**wdr75, WD repeat-containing protein 75 in Danio rerio**

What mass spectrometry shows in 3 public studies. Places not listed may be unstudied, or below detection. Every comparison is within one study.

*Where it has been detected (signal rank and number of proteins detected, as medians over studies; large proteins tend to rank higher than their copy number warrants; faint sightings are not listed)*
• PAC2 cells — no. 2000 of 6400 (1 study)
• embryo — no. 4500 of 7700 (1 study)
• larval trunk — no. 4500 of 6800 (1 study)

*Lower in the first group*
• zebrafish PAC2 embryonic cell line cultured cells | day 14 (stationary phase) vs day 8 (exponential phase) | 1.6× (n=4)
• zebrafish PAC2 embryonic cell line cultured cells | day 28 (late stationary phase) vs day 4 (early exponential phase) | 1.7× (n=3)
• zebrafish PAC2 embryonic cell line cultured cells | day 18 (early stationary phase) vs day 7 (mid-exponential phase) | 1.7× (n=3)